# USP10 (Ubiquitin carboxyl-terminal hydrolase 10), Homo sapiens (entries 1 to 236 of 945)

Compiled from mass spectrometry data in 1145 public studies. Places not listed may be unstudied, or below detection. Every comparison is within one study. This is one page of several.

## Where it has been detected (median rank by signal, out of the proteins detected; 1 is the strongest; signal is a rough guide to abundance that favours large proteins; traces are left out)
SK-MEL-239 cells [rank 180 of 4700 (1 study)]
PANC-1 and stellate cell co-culture [rank 200 of 2000 (1 study)]
1321N1 cells [rank 560 of 11000 (1 study)]
Flp-In T-REx 293 cells [rank 640 of 8300 (1 study)]
SW1990 cells [rank 620 of 7000 (1 study)]
SU.86.86 cells [rank 660 of 7900 (1 study)]
cultured breast cell line [rank 630 of 6900 (1 study)]
RCC4 cells [rank 640 of 6300 (1 study)]
stem cell-derived cerebral organoids [rank 600 of 5600 (1 study)]
MCF7 and T47D cells [rank 710 of 7400 (1 study)]
1BR3-hTERT cells [rank 710 of 7400 (1 study)]
neural stem cells [rank 760 of 8400 (2 studies, 730 to 800)]
iPSC-derived neuronal cells [rank 740 of 7600 (1 study)]
GP2d cells [rank 670 of 6200 (1 study)]
HaCaT cells (Homo sapiens with Human alphaherpesvirus 1) [rank 650 of 5800 (1 study)]
fibroblasts (Homo sapiens with Human betaherpesvirus 5) [rank 710 of 6900 (1 study)]
NT2-D1 cells [rank 600 of 4800 (1 study)]
LP-1 cells [rank 780 of 8100 (1 study)]
SCC13 cells [rank 590 of 4400 (1 study)]
A549 cells (Homo sapiens with Simian adenovirus Y25 with Severe acute respiratory syndrome coronavirus 2) [rank 750 of 6400 (1 study)]
ovarian clear cell carcinoma cells [rank 740 of 6100 (1 study)]
lymphoma cell lines [rank 910 of 9100 (1 study)]
NT2 cells [rank 770 of 6100 (2 studies, 620 to 910)]
OPM-2 cells [rank 890 of 8100 (1 study)]
293T cells (Homo sapiens with Severe acute respiratory syndrome coronavirus 2) [rank 870 of 7600 (1 study)]
HUVEC-CS cells [rank 780 of 5900 (1 study)]
T24 cells [rank 670 of 4400 (4 studies, 480 to 970)]
TIG-3 cells [rank 840 of 6700 (1 study)]
Patu-T cells [rank 550 of 2800 (1 study)]
KM12 cells [rank 780 of 5500 (2 studies, 610 to 960)]
iPSC-derived midbrain progenitor cells [rank 870 of 6700 (1 study)]
LS180 cells [rank 1100 of 11000 (1 study)]
H9 embryonic stem cells [rank 720 of 4600 (1 study)]
embryonic stem cells [rank 900 of 7100 (6 studies, 610 to 1300)]
MD55A3 cells [rank 940 of 7700 (1 study)]
OECM-1 cells [rank 880 of 6700 (1 study)]
U1 cells (Homo sapiens with Human immunodeficiency virus 1) [rank 870 of 6400 (1 study)]
SNU-C5 cells (Homo sapiens with Escherichia coli) [rank 1100 of 9100 (1 study)]
A549-hACE2 cells (Homo sapiens with Severe acute respiratory syndrome coronavirus 2) [rank 920 of 6700 (1 study)]
A549-hACE2 cells [rank 930 of 6700 (1 study)]
hESC-derived organoids [rank 960 of 7200 (1 study)]
VM-Cub-1 cells [rank 570 of 2400 (1 study)]
OCI-AML2 cells [rank 850 of 5200 (2 studies, 400 to 1300)]
SW1463 cells [rank 1100 of 8600 (1 study)]
trophectoderm-like cells [rank 1100 of 8600 (1 study)]
KBM-7 cells [rank 1000 of 7500 (1 study)]
induced pluripotent stem cells [rank 980 of 7000 (20 studies, middle half 870 to 1200)]
iPSC-derived cardiomyocyte differentiation culture [rank 780 of 4400 (1 study)]
SNU-C5 cells [rank 1100 of 8000 (1 study)]
Huh7 cells (Homo sapiens with MERS coronavirus) [rank 990 of 6900 (1 study)]
iPS cells [rank 700 of 3400 (5 studies, 630 to 920)]
K562 cells [rank 930 of 5900 (23 studies, middle half 790 to 1100)]
Huh7 cells (Homo sapiens with SARS coronavirus) [rank 970 of 6500 (1 study)]
giant cell tumor of bone cells [rank 1000 of 7000 (1 study)]
iPSC-derived neural cells [rank 1100 of 8300 (1 study)]
SiHa cells (Homo sapiens with Human papillomavirus type 16) [rank 770 of 3900 (1 study)]
SEM cells [rank 1100 of 8100 (1 study)]
PL-21 cells [rank 940 of 5700 (1 study)]
EA.hy926 cells [rank 1100 of 7900 (2 studies, 800 to 1400)]
HCT116 cells [rank 890 of 5100 (34 studies, middle half 680 to 1100)]
T-ALL cells [rank 1100 of 7500 (1 study)]
A1847 cells [rank 840 of 4400 (1 study)]
H1299 cells [rank 1100 of 7300 (3 studies, 730 to 2800)]
OV81.2 cells [rank 1100 of 7200 (1 study)]
osteosarcoma cells [rank 1100 of 7100 (1 study)]
SKM-1 cells [rank 1000 of 6000 (1 study)]
H441 cells [rank 1100 of 7600 (3 studies, 1000 to 1900)]
Hs 578T cells [rank 970 of 5600 (2 studies, 650 to 1300)]
LM3 cells [rank 940 of 5300 (1 study)]
LS1034 cells [rank 1100 of 7900 (1 study)]
KG-1a cells [rank 1000 of 6000 (1 study)]
cholangiocytes [rank 1100 of 7500 (1 study)]
JJN-3 cells [rank 1200 of 8400 (1 study)]
embryoid bodies [rank 1100 of 7200 (1 study)]
cancer cell lines [rank 1100 of 6900 (2 studies, 810 to 1400)]
HFFF-TERT fibroblasts (Homo sapiens with Vaccinia virus) [rank 1100 of 6900 (2 studies)]
MOLT-4 cells [rank 990 of 5600 (2 studies, 820 to 1200)]
fibroblasts (Homo sapiens with Murine respirovirus) [rank 1100 of 7300 (1 study)]
cervical squamous cell carcinoma cells [rank 1100 of 6300 (1 study)]
HCCLM3 cells [rank 1000 of 5800 (1 study)]
JHOC-5 cells [rank 1100 of 6900 (2 studies)]
Calu-3 cells (Homo sapiens with Severe acute respiratory syndrome coronavirus 2) [rank 1200 of 7400 (4 studies, 750 to 2000)]
HK-2 cells (Homo sapiens with Severe acute respiratory syndrome coronavirus 2) [rank 880 of 4300 (1 study)]
pancreatic stellate cells [rank 870 of 4200 (1 study)]
Panc 10.05 cells [rank 1000 of 5500 (1 study)]
H4 cells [rank 960 of 5100 (1 study)]
SET-2 cells [rank 1000 of 5900 (1 study)]
KG-1 cells [rank 1000 of 6000 (1 study)]
neural progenitor cells [rank 1100 of 6500 (4 studies, 960 to 1200)]
UT-7 cells [rank 1000 of 5900 (1 study)]
iPSC-derived cardiac cells [rank 1100 of 6800 (1 study)]
HFFF-TERT fibroblasts [rank 1100 of 6900 (2 studies, 1100 to 1200)]
TEX cells [rank 1100 of 6800 (1 study)]
OVCAR-3 cells [rank 1300 of 8700 (2 studies, 980 to 1600)]
MUTZ-3 cells [rank 890 of 4200 (1 study)]
renal proximal tubular epithelial cells (Homo sapiens with BK polyomavirus) [rank 1200 of 7500 (1 study)]
HCT-15 cells [rank 1100 of 5900 (2 studies, 1000 to 1100)]
BT-20 cells [rank 1100 of 6000 (2 studies, 940 to 1200)]
pancreatic cancer cells [rank 1200 of 7000 (2 studies, 1000 to 1300)]
LNCaP AI cells [rank 1100 of 6700 (1 study)]
telencephalic organoids [rank 1100 of 5900 (1 study)]
Calu-3 cells [rank 1200 of 7400 (2 studies, 1100 to 1300)]
pluripotent stem cells [rank 1000 of 5600 (1 study)]
KYSE-270 cells [rank 1300 of 8300 (1 study)]
HEL92.1.7 cells [rank 1100 of 5800 (1 study)]
HD-MB03 cells [rank 920 of 4300 (2 studies, 580 to 1300)]
JeKo-1 cells [rank 1100 of 5500 (1 study)]
Caco-2 cells (Homo sapiens with Severe acute respiratory syndrome coronavirus 2) [rank 1000 of 5100 (4 studies, 850 to 1400)]
naive pluripotent stem cells [rank 930 of 4300 (1 study)]
tumor [rank 1100 of 6200 (1 study)]
Kasumi-1 cells [rank 970 of 4500 (3 studies, 890 to 1300)]
SK-MEL-2 cells [rank 1200 of 6600 (1 study)]
EOL-1 cells [rank 1100 of 5900 (1 study)]
LM2 cells [rank 1300 of 7400 (1 study)]
KM12SM cells [rank 1200 of 6700 (1 study)]
B-ALL cells [rank 620 of 1800 (1 study)]
Huh7 cells [rank 1200 of 7300 (10 studies, middle half 970 to 2100)]
GSC456 glioblastoma stem cells [rank 1200 of 7000 (1 study)]
Ewing sarcoma cells [rank 1300 of 7300 (1 study)]
renal proximal tubular epithelial cells [rank 1300 of 7500 (1 study)]
RKO cells [rank 1100 of 5200 (9 studies, middle half 880 to 1200)]
RS4;11 cells [rank 1100 of 5800 (1 study)]
NALM-6 cells [rank 1300 of 8100 (1 study)]
iPSC-derived cardiomyocytes [rank 1200 of 6200 (5 studies, 680 to 2500)]
medulloblastoma tumor [rank 1400 of 8300 (1 study)]
HEK293T cells [rank 1100 of 5100 (48 studies, middle half 850 to 1400)]
T-REx-293 cells [rank 1300 of 7100 (2 studies, 950 to 1600)]
TT cells [rank 1400 of 8100 (1 study)]
fibroblasts (Homo sapiens with human cytomegalovirus) [rank 1200 of 6600 (1 study)]
HaCaT cells [rank 1300 of 7100 (4 studies, 620 to 1600)]
HAP1 cells [rank 1300 of 7000 (12 studies, middle half 1100 to 1500)]
HMC3 cells [rank 1400 of 8100 (2 studies, 1200 to 1600)]
PNT1A cells [rank 1100 of 5300 (1 study)]
medulloblastoma [rank 1300 of 7700 (2 studies)]
NCI-H1568 cells [rank 1300 of 7200 (1 study)]
A549 cells [rank 1200 of 6300 (28 studies, middle half 960 to 1500)]
HL-60 cells [rank 1000 of 4600 (6 studies, 580 to 1500)]
SUM159PT cells [rank 1200 of 5600 (5 studies, 530 to 1500)]
JSQ-3 cells [rank 890 of 3300 (1 study)]
ES-2 cells [rank 1100 of 4800 (1 study)]
BJ-5ta cells [rank 1300 of 6400 (1 study)]
N/TERT-1 keratinocytes [rank 1300 of 6900 (1 study)]
PSN1 cells [rank 1500 of 8900 (1 study)]
dermal microvascular endothelial cells [rank 1300 of 6700 (2 studies, 1100 to 1500)]
EGI-1 cells [rank 1200 of 5800 (1 study)]
WPMY-1 cells [rank 870 of 3100 (1 study)]
OVCAR-8 cells [rank 1200 of 6000 (3 studies, 680 to 1300)]
cerebral organoids [rank 1300 of 6500 (6 studies, 830 to 3500)]
ML-2 cells [rank 1200 of 5800 (1 study)]
MDA-MB-468 cells [rank 1200 of 5600 (5 studies, 780 to 1400)]
hTERT RPE-1 cells [rank 1300 of 7100 (3 studies, 1200 to 1700)]
786-O cells [rank 640 of 1600 (1 study)]
HLE-B3 cells [rank 1100 of 4600 (1 study)]
MEL202 R625G-DEG cells [rank 1400 of 7900 (1 study)]
92-1 cells [rank 860 of 2900 (1 study)]
anterior lens capsule [rank 1200 of 5500 (1 study)]
colon cancer cells [rank 1200 of 6100 (1 study)]
A549 cells (Homo sapiens with Human adenovirus C serotype 5) [rank 1200 of 5600 (1 study)]
SK-MEL-28 cells [rank 1700 of 11000 (1 study)]
OCI-Ly1 cells [rank 1400 of 7900 (1 study)]
HT-29 cells [rank 1400 of 7100 (6 studies, 1300 to 1900)]
A2780 cells [rank 1300 of 6100 (4 studies, 850 to 1400)]
ChiPS4 cells [rank 1000 of 3900 (1 study)]
A549 cells (Homo sapiens with Influenza A virus) [rank 1400 of 7100 (4 studies, 890 to 1500)]
MRC-5 cells (Homo sapiens with Simian adenovirus Y25 with Severe acute respiratory syndrome coronavirus 2) [rank 1200 of 5900 (1 study)]
colorectal cancer organoids [rank 1300 of 6300 (2 studies, 1000 to 1600)]
MCF-7 cells [rank 1100 of 4600 (32 studies, middle half 780 to 1500)]
A673 cells [rank 1300 of 5900 (2 studies, 1100 to 1400)]
Caki-1 cells [rank 860 of 2800 (2 studies, 630 to 1100)]
MIA PaCa-2 cells [rank 1200 of 5200 (11 studies, middle half 720 to 1300)]
A375 cells [rank 1300 of 6000 (13 studies, middle half 1100 to 1400)]
SD-1 cells [rank 1200 of 5700 (1 study)]
NCI-H2030 cells [rank 1200 of 5600 (2 studies, 1200 to 1300)]
Flp-In 293 cells [rank 1400 of 7700 (1 study)]
MNT-1 cells [rank 1200 of 5800 (2 studies, 910 to 1600)]
A549 cells (Homo sapiens with Influenza B virus) [rank 1200 of 5300 (1 study)]
U937 cells [rank 1200 of 5400 (6 studies, 680 to 1600)]
PLB-985 cells [rank 1300 of 5900 (1 study)]
SNU-423 cells [rank 1400 of 6600 (1 study)]
brain endothelial cells [rank 1500 of 8500 (1 study)]
MOLM-13 cells [rank 1200 of 4800 (4 studies, 720 to 1500)]
SeAx cells [rank 990 of 3500 (1 study)]
WM239A cells [rank 1400 of 7200 (1 study)]
293T cells [rank 1200 of 5400 (2 studies, 890 to 1600)]
gastric cancer cell lines [rank 1500 of 7500 (1 study)]
A-498 cells [rank 1200 of 5300 (2 studies, 1000 to 1400)]
MV4-11 cells [rank 1400 of 6300 (6 studies, 1100 to 1800)]
OCI-AML5 cells [rank 1300 of 5900 (1 study)]
OCI-AML3 cells [rank 1100 of 4300 (3 studies, 780 to 1700)]
prostate cancer cells [rank 1400 of 7100 (3 studies, 490 to 1700)]
IMR-90 cells [rank 1500 of 7500 (1 study)]
ventricular zone [rank 870 of 2600 (1 study)]
H1792 cells [rank 930 of 2900 (1 study)]
DLD-1 cells [rank 1100 of 3800 (9 studies, middle half 910 to 1400)]
Expi293F cells [rank 1000 of 3400 (1 study)]
RC-K8 cells [rank 1500 of 7800 (1 study)]
HFFF-TERT fibroblasts (Homo sapiens with Human betaherpesvirus 5) [rank 1400 of 7000 (2 studies, 1100 to 1800)]
SCC61 cells [rank 1000 of 3300 (1 study)]
T2 cells [rank 1200 of 4700 (1 study)]
double-positive cells [rank 1300 of 5800 (1 study)]
BLM cells [rank 1500 of 7700 (1 study)]
SU-DIPGXIII cells [rank 900 of 2600 (1 study)]
neurons [rank 1300 of 5800 (1 study)]
A549-ACE2 cells [rank 1300 of 5700 (3 studies, 940 to 2600)]
A549-ACE2 cells (Homo sapiens with Severe acute respiratory syndrome coronavirus 2) [rank 1300 of 5700 (3 studies, 860 to 2600)]
urothelial cells (Homo sapiens with BK polyomavirus) [rank 1500 of 7500 (1 study)]
Hep3B2.1-7 cells [rank 1400 of 6600 (1 study)]
ACH-3P cells [rank 900 of 2600 (1 study)]
SQ20B cells [rank 1000 of 3200 (1 study)]
luminal progenitor cells [rank 1400 of 5800 (1 study)]
urothelial cells [rank 1500 of 7500 (1 study)]
QBI-293 cells [rank 1500 of 7000 (1 study)]
RPTEC/TERT1 cells [rank 1000 of 3300 (2 studies, 990 to 1100)]
aortic smooth muscle cells [rank 1300 of 5300 (1 study)]
colon organoids [rank 1300 of 5400 (2 studies, 1100 to 1500)]
pancreatic tumor [rank 1600 of 8200 (2 studies, 1000 to 2200)]
CD34+ hematopoietic stem/progenitor cells [rank 1500 of 7000 (1 study)]
SIG-M5 cells [rank 1400 of 5800 (1 study)]
intermediate monocytes [rank 1100 of 4100 (1 study)]
SW620 cells [rank 1400 of 6500 (5 studies, 900 to 1800)]
A431/CCKBR cells [rank 1100 of 3500 (1 study)]
lentoid bodies [rank 1700 of 8700 (1 study)]
mesenchymal stem cells [rank 1400 of 6300 (3 studies, 1200 to 2100)]
SW480 cells [rank 1500 of 6700 (8 studies, middle half 1200 to 2600)]
BE(2)-C cells [rank 1300 of 5400 (2 studies)]
MO3.13 cells [rank 780 of 1800 (4 studies, 390 to 810)]
SK-N-SH cells (Homo sapiens with Severe acute respiratory syndrome coronavirus 2) [rank 1200 of 4600 (1 study)]
fibroblasts [rank 1400 of 5700 (6 studies, 980 to 2200)]
low-grade serous ovarian cancer cells [rank 1100 of 3400 (1 study)]
iPSC-derived neurons [rank 1500 of 6800 (6 studies, 540 to 2900)]
AC16 cells [rank 1500 of 6500 (2 studies)]
KM12C cells [rank 1500 of 6800 (1 study)]
Huh7 cells (Homo sapiens with Severe acute respiratory syndrome coronavirus 2) [rank 1400 of 5900 (2 studies, 990 to 1800)]
Caco-2 cells [rank 1300 of 5200 (5 studies, 890 to 3600)]
BeWo b30 cells [rank 1200 of 4000 (1 study)]
lung endothelial cells [rank 1700 of 8500 (1 study)]